## Proximity partners of the RAF1 catalytic domain-TurboID versus GFP-TurboID in serum-starved human cells

A constitutively active fragment of RAF1 consisting only of its kinase domain, without the autoinhibitory N-terminal region, was fused to TurboID and expressed under doxycycline in human cultured cells. After 20 hours without serum, the cells were pulsed with biotin and biotinylated proteins were captured on streptavidin and compared with a GFP-TurboID control.

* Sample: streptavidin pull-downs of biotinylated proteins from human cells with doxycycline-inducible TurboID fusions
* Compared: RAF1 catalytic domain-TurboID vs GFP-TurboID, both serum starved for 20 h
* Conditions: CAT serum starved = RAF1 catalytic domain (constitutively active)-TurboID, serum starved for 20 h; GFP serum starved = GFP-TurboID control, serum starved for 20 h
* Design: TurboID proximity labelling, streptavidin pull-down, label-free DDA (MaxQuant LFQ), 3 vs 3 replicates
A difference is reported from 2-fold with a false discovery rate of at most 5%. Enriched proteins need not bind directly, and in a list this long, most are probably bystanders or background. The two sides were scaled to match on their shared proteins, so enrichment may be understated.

Of 2486 proteins tested, 186 were enriched.

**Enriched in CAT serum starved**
* AIP [O00170]  20x, 3/3 agree
* CDC37 [Q16543]  16x, 3/3 agree
* RAF1 [P04049]  14x, 3/3 agree
* KDM5C [P41229]  13x, 3/3 agree
* TTC4 [O95801]  11x, 3/3 agree
* MAP2K1 [Q02750]  9.6x, 3/3 agree
* USP11 [P51784]  7.4x, 3/3 agree
* UBR3 [Q6ZT12]  7x, 3/3 agree
* YEATS2 [Q9ULM3]  6.5x, 3/3 agree
* KAT14 [Q9H8E8]  6.5x, 3/3 agree
* ZC3H7A [Q8IWR0]  6.3x, 3/3 agree
* TARS3 [A2RTX5]  6.2x, 3/3 agree
* RPAP1 [Q9BWH6]  5.7x, 3/3 agree
* URI1 [O94763]  5.5x, 3/3 agree
* GOLGA3 [Q08378]  5.4x, 3/3 agree
* PFAS [O15067]  5.4x, 3/3 agree
* GLMN [Q92990]  5.2x, 3/3 agree
* DNAAF10 [Q96MX6]  5.2x, 3/3 agree
* SETDB1 [Q15047]  5.2x, 3/3 agree
* MTMR4 [Q9NYA4]  5.1x, 3/3 agree
* TADA3 [O75528]  5.1x, 3/3 agree
* GPN1 [Q9HCN4]  5x, 3/3 agree
* RADX [Q6NSI4]  5x, 3/3 agree
* ABCE1 [P61221]  5x, 3/3 agree
* MRPS35 [P82673]  4.9x, 3/3 agree
* SACS [Q9NZJ4]  4.7x, 3/3 agree
* DENND4C [Q5VZ89]  4.7x, 3/3 agree
* MAP2K2 [P36507]  4.6x, 3/3 agree
* POLR2B [P30876]  4.5x, 3/3 agree
* DNA2 [P51530]  4.5x, 3/3 agree
* TTC1 [Q99614]  4.4x, 3/3 agree
* RPAP3 [Q9H6T3]  4.3x, 3/3 agree
* PPID [Q08752]  4.3x, 3/3 agree
* MRPS31 [Q92665]  4.1x, 3/3 agree
* MRPS27 [Q92552]  4x, 3/3 agree
* PIH1D1 [Q9NWS0]  4x, 3/3 agree
* STMN3 [Q9NZ72]  3.9x, 3/3 agree
* PDRG1 [Q9NUG6]  3.8x, 3/3 agree
* BAG2 [O95816]  3.7x, 3/3 agree
* PIK3R2 [O00459]  3.7x, 3/3 agree
* CLSPN [Q9HAW4]  3.7x, 3/3 agree
* NFXL1 [Q6ZNB6]  3.6x, 3/3 agree
* SUGT1 [Q9Y2Z0]  3.6x, 3/3 agree
* NUDC [Q9Y266]  3.5x, 3/3 agree
* ASDURF [L0R819]  3.4x, 3/3 agree
* TRIM26 [Q12899]  3.3x, 3/3 agree
* PDCL [Q13371]  3.2x, 3/3 agree
* TTC12 [Q9H892]  3.1x, 3/3 agree
* LRIG3 [Q6UXM1]  3.1x, 3/3 agree
* MTR [Q99707]  3.1x, 3/3 agree
* HSP90AA1 [P07900]  3x, 3/3 agree
* TANGO6 [Q9C0B7]  3x, 3/3 agree
* RNF10 [Q8N5U6]  3x, 3/3 agree
* PDZRN3 [Q9UPQ7]  2.9x, 3/3 agree
* POLR3B [Q9NW08]  2.9x, 3/3 agree
* ICE2 [Q659A1]  2.9x, 3/3 agree
* MRPS23 [Q9Y3D9]  2.9x, 3/3 agree
* FKBP4 [Q02790]  2.9x, 3/3 agree
* EDRF1 [Q3B7T1]  2.9x, 3/3 agree
* CTNNB1 [P35222]  2.9x, 3/3 agree
* MRPS10 [P82664]  2.8x, 3/3 agree
* UBA6 [A0AVT1]  2.8x, 3/3 agree
* PTCD3 [Q96EY7]  2.8x, 3/3 agree
* POLR3A [O14802]  2.8x, 3/3 agree
* KBTBD6 [Q86V97]  2.8x, 3/3 agree
* KIZ [Q2M2Z5]  2.8x, 3/3 agree
* MRPS26 [Q9BYN8]  2.8x, 3/3 agree
* CDR2 [Q01850]  2.7x, 3/3 agree
* MRPS6 [P82932]  2.7x, 3/3 agree
* MRPS28 [Q9Y2Q9]  2.7x, 3/3 agree
* PARP4 [Q9UKK3]  2.7x, 3/3 agree
* FAM193B [Q96PV7]  2.7x, 3/3 agree
* PPAT [Q06203]  2.7x, 3/3 agree
* SGF29 [Q96ES7]  2.7x, 3/3 agree
* GOPC [Q9HD26]  2.7x, 3/3 agree
* MRPS16 [Q9Y3D3]  2.7x, 3/3 agree
* USP47 [Q96K76]  2.7x, 3/3 agree
* ANKRD52 [Q8NB46]  2.7x, 3/3 agree
* NISCH [Q9Y2I1]  2.7x, 3/3 agree
* LTV1 [Q96GA3]  2.7x, 3/3 agree
* KDM6A/UTY [O15550]  2.7x, 3/3 agree
* IRS4 [O14654]  2.7x, 3/3 agree
* POLA2 [Q14181]  2.7x, 3/3 agree
* BLTP3B [A0JNW5]  2.6x, 3/3 agree
* SKA2 [Q8WVK7]  2.6x, 3/3 agree
* MRPS18B [Q9Y676]  2.6x, 3/3 agree
* DMXL2 [Q8TDJ6]  2.6x, 3/3 agree
* GRK2 [P25098]  2.6x, 3/3 agree
* ZFP91 [Q96JP5]  2.6x, 3/3 agree
* BRIP1 [Q9BX63]  2.5x, 3/3 agree
* CPAP [Q9HC77]  2.5x, 3/3 agree
* CACYBP [Q9HB71]  2.5x, 3/3 agree
* ATG2A [Q2TAZ0]  2.5x, 3/3 agree
* DNAJC12 [Q9UKB3]  2.5x, 3/3 agree
* ERCC2 [P18074]  2.5x, 3/3 agree
* PPP6R3 [Q5H9R7]  2.5x, 3/3 agree
* MTMR3 [Q13615]  2.4x, 3/3 agree
* MRPS25 [P82663]  2.4x, 3/3 agree
* VPS13A [Q96RL7]  2.4x, 3/3 agree
* PJA2 [O43164]  2.4x, 3/3 agree
* NCOA4 [Q13772]  2.4x, 3/3 agree
* MTUS1 [Q9ULD2]  2.4x, 3/3 agree
* MTO1 [Q9Y2Z2]  2.4x, 3/3 agree
* DNAJC21 [Q5F1R6]  2.4x, 3/3 agree
* ANAPC1 [Q9H1A4]  2.4x, 3/3 agree
* DDB1 [Q16531]  2.4x, 3/3 agree
* SNX5 [Q9Y5X3]  2.4x, 3/3 agree
* PDLIM5 [Q96HC4]  2.4x, 3/3 agree
* RASAL2 [Q9UJF2]  2.3x, 3/3 agree
* ABRAXAS2 [Q15018]  2.3x, 3/3 agree
* SMN1 [Q16637]  2.3x, 3/3 agree
* PRR14L [Q5THK1]  2.3x, 3/3 agree
* PPP6R1 [Q9UPN7]  2.3x, 3/3 agree
* GEN1 [Q17RS7]  2.3x, 3/3 agree
* SIPA1L1 [O43166]  2.3x, 3/3 agree
* UBA1 [P22314]  2.3x, 3/3 agree
* BLTP3A [Q6BDS2]  2.2x, 3/3 agree
* MED4 [Q9NPJ6]  2.2x, 3/3 agree
* GPRASP2 [Q96D09]  2.2x, 3/3 agree
* FKBP3 [Q00688]  2.2x, 3/3 agree
* POLR1B [Q9H9Y6]  2.2x, 3/3 agree
* LIMD1 [Q9UGP4]  2.2x, 3/3 agree
* PIK3R1 [P27986]  2.2x, 3/3 agree
* MRPS34 [P82930]  2.2x, 3/3 agree
* BRCC3 [P46736]  2.2x, 3/3 agree
* PPP6R2 [O75170]  2.2x, 3/3 agree
* WDR6 [Q9NNW5]  2.2x, 3/3 agree
* KLC2 [Q9H0B6]  2.2x, 3/3 agree
* POLR2E [P19388]  2.2x, 3/3 agree
* PRMT5 [O14744]  2.2x, 3/3 agree
* CNOT2 [Q9NZN8]  2.2x, 3/3 agree
* PFDN6 [O15212]  2.2x, 3/3 agree
* DCAF1 [Q9Y4B6]  2.2x, 3/3 agree
* STRAP [Q9Y3F4]  2.2x, 3/3 agree
* PSAT1 [Q9Y617]  2.2x, 3/3 agree
* POLE [Q07864]  2.2x, 3/3 agree
* WDR62 [O43379]  2.2x, 3/3 agree
* LSG1 [Q9H089]  2.2x, 3/3 agree
* FAM193A [P78312]  2.2x, 3/3 agree
* GEMIN6 [Q8WXD5]  2.2x, 3/3 agree
* AGTPBP1 [Q9UPW5]  2.1x, 3/3 agree
* USP19 [O94966]  2.1x, 3/3 agree
* EIF2A [Q9BY44]  2.1x, 3/3 agree
* HSF2 [Q03933]  2.1x, 3/3 agree
* IFT172 [Q9UG01]  2.1x, 3/3 agree
* YTHDC2 [Q9H6S0]  2.1x, 3/3 agree
* RPAP2 [Q8IXW5]  2.1x, 3/3 agree
* ATG2B [Q96BY7]  2.1x, 3/3 agree
* CTU2 [Q2VPK5]  2.1x, 3/3 agree
* PRP4K [Q13523]  2.1x, 3/3 agree
* SPECC1L [Q69YQ0]  2.1x, 3/3 agree
* ELP1 [O95163]  2.1x, 3/3 agree
* TSSC4 [Q9Y5U2]  2.1x, 3/3 agree
* STAT2 [P52630]  2.1x, 3/3 agree
* CHMP7 [Q8WUX9]  2.1x, 3/3 agree
* DNMT1 [P26358]  2.1x, 3/3 agree
* KIF1B [O60333]  2.1x, 3/3 agree
* KDM3B [Q7LBC6]  2.1x, 3/3 agree
* CCDC138 [Q96M89]  2.1x, 3/3 agree
* CEP97 [Q8IW35]  2.1x, 3/3 agree
* RBBP7 [Q16576]  2.1x, 3/3 agree
* USP54 [Q70EL1]  2x, 3/3 agree
* ANKRD28 [O15084]  2x, 3/3 agree
* TTLL4 [Q14679]  2x, 3/3 agree
* CASC3 [O15234]  2x, 3/3 agree
* GTF3C1 [Q12789]  2x, 3/3 agree
* POLR2M [P0CAP2]  2x, 3/3 agree
* PI4KB [Q9UBF8]  2x, 3/3 agree
* BABAM2 [Q9NXR7]  2x, 3/3 agree
* PCM1 [Q15154]  2x, 3/3 agree
* DYNC2H1 [Q8NCM8]  2x, 3/3 agree
* IDE [P14735]  2x, 3/3 agree
* SKIC2 [Q15477]  2x, 3/3 agree
* UNC45A [Q9H3U1]  2x, 3/3 agree
* HIP1R [O75146]  2x, 3/3 agree
* MSTO1 [Q9BUK6]  2x, 3/3 agree
* FTSJ1 [Q9UET6]  2x, 3/3 agree
* DENND4A [Q7Z401]  2x, 3/3 agree
* OGT [O15294]  2x, 3/3 agree
* HOOK1 [Q9UJC3]  2x, 3/3 agree
* SERBP1 [Q8NC51]  2x, 3/3 agree

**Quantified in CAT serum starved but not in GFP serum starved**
* TTC9C [Q8N5M4]  3/3 replicates
* SPG11 [Q96JI7]  3/3 replicates
* ZZEF1 [O43149]  3/3 replicates
* CDC37L1 [Q7L3B6]  3/3 replicates
* BABAM1 [Q9NWV8]  3/3 replicates

MEK1 (9.6x) and MEK2 (4.6x), the direct RAF substrates, are enriched alongside CDC37 and AIP. Chromatin and transcription proteins such as KDM5C, SETDB1, TADA3 and RNA polymerase II subunits are also enriched, which may reflect the isolated kinase domain reaching the nucleus, where the full-length protein is largely absent.